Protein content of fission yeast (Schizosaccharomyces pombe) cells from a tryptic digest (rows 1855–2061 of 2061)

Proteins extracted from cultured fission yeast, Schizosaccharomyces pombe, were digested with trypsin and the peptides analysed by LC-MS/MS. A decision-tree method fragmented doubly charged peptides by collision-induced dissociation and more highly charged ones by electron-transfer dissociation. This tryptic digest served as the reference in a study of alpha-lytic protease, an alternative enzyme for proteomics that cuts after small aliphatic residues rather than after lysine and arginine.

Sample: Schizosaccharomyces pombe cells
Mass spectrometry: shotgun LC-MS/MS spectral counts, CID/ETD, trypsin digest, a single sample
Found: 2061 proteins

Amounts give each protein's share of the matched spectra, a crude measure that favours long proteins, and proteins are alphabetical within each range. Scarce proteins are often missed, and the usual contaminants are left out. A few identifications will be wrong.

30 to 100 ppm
gene name	protein
abo1	ATPase histone chaperone abo1
abp2	ARS-binding protein 2
alg9	Alpha-1,2-mannosyltransferase alg9
alp5	Actin-related protein 4
apl5	AP-3 complex subunit delta
apl6	AP-3 complex subunit beta
ard1	N-terminal acetyltransferase A complex catalytic subunit ard1
arg7	Argininosuccinate lyase
ask1	DASH complex subunit ask1
atg17	Autophagy-related protein 17
atp11	Protein atp11, mitochondrial
avt3	Vacuolar amino acid transporter 3
bgs3	1,3-beta-glucan synthase component bgs3
bir1	Chromosomal passenger complex protein bir1
bpb1	Branchpoint-bridging protein
brr6	Nucleus export protein brr6
brx1	Ribosome biogenesis protein brx1
bun107	UBP9-binding protein bun107
caf1	Poly(A) ribonuclease pop2
cbp6	Cytochrome B pre-mRNA-processing protein 6
cbs2	5'-AMP-activated protein kinase subunit gamma
ccq1	Coiled-coil quantitatively-enriched protein 1
ccr4	CCR4-Not complex 3'-5'-exoribonuclease subunit Ccr4
cdc28	Pre-mRNA-splicing factor ATP-dependent RNA helicase-like protein cdc28
cft2	Cleavage factor two protein 2
cho2	Phosphatidylethanolamine N-methyltransferase
clr6	Histone deacetylase clr6
coq9	Ubiquinone biosynthesis protein coq9, mitochondrial
cue3	CUE domain-containing protein 3
cul1	Cullin-1
cwf19	Pre-mRNA-splicing factor cwf19
cwf24	Pre-mRNA-splicing factor cwf24
cwf26	Pre-mRNA-splicing factor cwf26
dak2	Dihydroxyacetone kinase 2
dbl4	E3 ubiquitin-protein ligase dbl4
dbp7	ATP-dependent RNA helicase dbp7
dep1	Transcriptional regulatory protein dep1
dhp1	5'-3' exoribonuclease 2
dph5	Diphthine methyl ester synthase
egt2	Hercynylcysteine sulfoxide lyase
elp2	Elongator complex protein 2
erg12	Mevalonate kinase
erv1	Mitochondrial FAD-linked sulfhydryl oxidase erv1
erv2	FAD-linked sulfhydryl oxidase erv2
fmc1	ATP synthase assembly factor fmc1, mitochondrial
fsc1	FAS1 domain-containing protein fsc1
gde1	Glycerophosphocholine phosphodiesterase gde1
gsk31	Protein kinase gsk31
hrd1	ERAD-associated E3 ubiquitin-protein ligase hrd1
iba57	Iron-sulfur cluster assembly factor IBA57, mitochondrial
ies6	Chromatin-remodeling complex subunit ies6
ker1	DNA-directed RNA polymerase I subunit rpa14
lid2	Lid2 complex component lid2
lsm1	LSM1-LSM7 complex subunit lsm1
mcs4	Response regulator mcs4
med10	Mediator of RNA polymerase II transcription subunit 10
mkt1	Post-transcriptional regulator mkt1
mmf2	Protein mmf2, mitochondrial
mob1	Maintenance of ploidy protein mob1
mrpl3	Large ribosomal subunit protein mL44
mrpl44	Large ribosomal subunit protein mL53
mtr3	Exosome complex component mtr3
mtx1	Metaxin-1
mug108	Meiotically up-regulated gene 108 protein
mxr1	Probable peptide methionine sulfoxide reductase
ned1	Nuclear elongation and deformation protein 1
new13	Uncharacterized protein new13
nmd3	60S ribosomal export protein nmd3
nse2	E3 SUMO-protein ligase nse2
nst1	Stress response protein nst1
ogm4	Dolichyl-phosphate-mannose--protein mannosyltransferase 4
pam18	Mitochondrial import inner membrane translocase subunit tim14
pca1	Metacaspase-1
phx1	Homeobox transcription factor phx1
pi041	Uncharacterized J domain-containing protein C17A3.05c
pic1	Inner centromere protein pic1
pka1	cAMP-dependent protein kinase catalytic subunit
pmc1	Calcium-transporting ATPase 2
pmd1	Leptomycin B resistance protein pmd1
pmh1	RNA polymerase II transcription factor B subunit 3
pof9	F-box protein pof9
pop3	Ribonucleases P/MRP protein subunit pop3
ppc89	Spindle pole body protein ppc89
ppk15	Serine/threonine-protein kinase ppk15
ppk32	Protein kinase domain-containing protein ppk32
ppn1	Endopolyphosphatase
prp11	Pre-mRNA-processing ATP-dependent RNA helicase prp11
prp12	Pre-mRNA-splicing factor prp12
psm3	Structural maintenance of chromosomes protein 3
pta1	mRNA cleavage and polyadenylation specificity factor complex subunit pta1
pus7	Multisubstrate pseudouridine synthase 7
rcd1	Cell differentiation protein rcd1
rga3	Probable Rho-type GTPase-activating protein 3
rix1	Pre-rRNA-processing protein rix1
rpb5	DNA-directed RNA polymerases I, II, and III subunit RPABC1
rpc31	DNA-directed RNA polymerase III subunit rpc31
rpc53	DNA-directed RNA polymerase III subunit rpc4
rps2401	Small ribosomal subunit protein eS24A
rrp4	Exosome complex component rrp4
rrp42	Exosome complex component rrp42
rrp46	Exosome complex component rrp46
rsm18	Small ribosomal subunit protein bS18m
sec72	ADP-ribosylation factor guanine nucleotide-exchange factor sec72
sfp47	Ubp4-interactor sfp47
shg1	Set1 complex component shg1
sif1	Sad1-interacting factor 1
skb15	Shk1 kinase-binding protein 15
slu7	Pre-mRNA-splicing factor slu7
slx9	Ribosome biogenesis protein slx9
snr1	Small ribosomal subunit protein mS47
snu23	U4/U6.U5 small nuclear ribonucleoprotein component snu23
snx4	Sorting nexin-4
SPAC1071.05	Histidine protein methyltransferase 1
SPAC12G12.11c	Uncharacterized protein C12G12.11c
SPAC1399.04c	Uracil phosphoribosyltransferase 2
SPAC144.17c	Putative 6-phosphofructo-2-kinase/fructose-2,6-bisphosphatase C144.17c
SPAC1565.05	Uncharacterized protein C1565.05
SPAC17A2.14	Putative metal ion transporter C17A12.14
SPAC17G6.03	Uncharacterized protein C17G6.03
SPAC17G8.08c	GDT1-like protein C17G8.08c
SPAC17H9.07	Uncharacterized protein C17H9.07
SPAC1B9.03c	Brix domain-containing protein C1B9.03c
SPAC1F12.04c	Uncharacterized protein C1F12.04c
SPAC20G4.01	ABC transporter domain-containing protein C20G4.01
SPAC20G8.04c	Probable electron transfer flavoprotein-ubiquinone oxidoreductase, mitochondrial
SPAC20H4.06c	Uncharacterized protein C20H4.06c
SPAC222.13c	Probable 6-phosphofructo-2-kinase C222.13c
SPAC23A1.09	Uncharacterized RNA-binding protein C23A1.09
SPAC26H5.07c	Uncharacterized protein C26H5.07c
SPAC2E1P5.03	Uncharacterized J domain-containing protein C2E1P5.03
SPAC2F3.14c	WW domain-containing protein C2F3.14c
SPAC2F7.02c	Uncharacterized protein C2F7.02c
SPAC30D11.14c	Uncharacterized protein C30D11.14c
SPAC3F10.09	1-(5-phosphoribosyl)-5-[(5-phosphoribosylamino)methylideneamino] imidazole-4-carboxamide isomerase
SPAC3H1.08c	Uncharacterized CCDC90 family protein C3H1.08c, mitochondrial
SPAC4A8.02c	UPF0047 protein C4A8.02c
SPAC4G8.07c	tRNA (uracil(54)-C(5))-methyltransferase
SPAC4G8.09	Putative leucine--tRNA ligase, mitochondrial
SPAC4G9.15	Very-long-chain 3-oxoacyl-CoA reductase
SPAC4H3.09	Putative acyl carrier protein, mitochondrial
SPAC607.07c	Uncharacterized protein C607.07c
SPAC630.12	Uncharacterized protein C630.12
SPAC637.06	Uncharacterized alpha-1,2-galactosyltransferase C637.06
SPAC694.03	Putative nicotinamide mononucleotide adenylyltransferase
SPAC926.06c	Uncharacterized leucine-rich repeat-containing protein C926.06c
SPAPB1A11.02	AB hydrolase superfamily protein B1A11.02
SPAPB1E7.04c	Chitinase-like protein PB1E7.04c
spb70	DNA polymerase alpha subunit B
SPBC1271.07c	Uncharacterized N-acetyltransferase C1271.07c
SPBC1271.09	Probable metabolite transport protein C1271.09
SPBC146.08c	S1-like domain-containing protein C146.08c
SPBC1604.03c	Uncharacterized protein C1604.03c
SPBC16E9.10c	Uncharacterized AAA domain-containing protein C16E9.10c
SPBC1718.04	Uncharacterized acyltransferase C1718.04
SPBC1861.05	Pseudouridine-metabolizing bifunctional protein C1861.05
SPBC19F8.03c	ENTH domain-containing protein C19F8.03c
SPBC21H7.03c	Thiamine-repressible acid phosphatase SPBC21H7.03c
SPBC2G2.14	Uncharacterized protein C2G2.14
SPBC30B4.02c	G-patch and R3H domain-containing protein C30B4.02c
SPBC32H8.05	UPF0642 protein C32H8.05
SPBC36.11	Uncharacterized protein C36.11
SPBC3D6.06c	Ribose-phosphate pyrophosphokinase 5
SPBC3E7.11c	Uncharacterized J domain-containing protein C3E7.11c
SPBC800.14c	Uncharacterized mitochondrial membrane protein C800.14c
SPBC83.09c	LIN1-like protein
SPBP8B7.02	Uncharacterized protein P8B7.02
SPBP8B7.23	Uncharacterized RING finger protein P8B7.23
spc24	Kinetochore protein spc24
spc34	DASH complex subunit spc34
SPCC162.01c	U4/U6.U5 tri-snRNP-associated protein 3-like protein C162.01c
SPCC16A11.03c	UPF0652 protein C16A11.03c
SPCC24B10.16c	Uncharacterized protein C24B10.16c
SPCC548.05c	Uncharacterized RING finger protein C548.05c
SPCC622.02	Putative uncharacterized membrane protein C622.02
SPCC622.15c	Uncharacterized protein C622.15c
SPCC63.05	Uncharacterized protein C63.05
SPCC645.12c	Uncharacterized protein C645.12c
SPCP25A2.03	Uncharacterized protein P25A2.03
spm1	Mitogen-activated protein kinase spm1
ssu72	RNA polymerase II subunit A C-terminal domain phosphatase ssu72
sus1	SAGA complex subunit Sus1
swc4	SWR1-complex protein 4
taf5	SAGA complex/transcription factor TFIID complex subunit Taf5
tam8	Uncharacterized protein tam8
tea4	Tip elongation aberrant protein Tea4
tfa1	Transcription initiation factor IIE subunit alpha
tip41	Type 2A phosphatase activator tip41
toa2	Transcription initiation factor IIA subunit 2
top1	DNA topoisomerase 1
trm4a	Multisite-specific tRNA:(cytosine-C(5))-methyltransferase trm4a
trm5	tRNA (guanine(37)-N(1))-methyltransferase
tsc1	Tuberous sclerosis 1 protein homolog
tts1	Tetra-spanning protein 1
uap1	Probable UDP-N-acetylglucosamine pyrophosphorylase
uds1	Up-regulated during septation protein 1
uga1	4-aminobutyrate aminotransferase
ugo1	Mitochondrial fusion and transport protein ugo1
urm1	Ubiquitin-related modifier 1
usp102	U1 small nuclear ribonucleoprotein usp102
utp13	Probable U3 small nucleolar RNA-associated protein 13
utp25	U3 small nucleolar RNA-associated protein 25
utr4	Enolase-phosphatase E1
vps1302	Intermembrane lipid transfer protein vps1302
vps26	Vacuolar protein sorting-associated protein 26
vrp1	Verprolin
wsp1	Actin-binding protein wsp1
ypt71	Ypt/Rab-type GTPase ypt71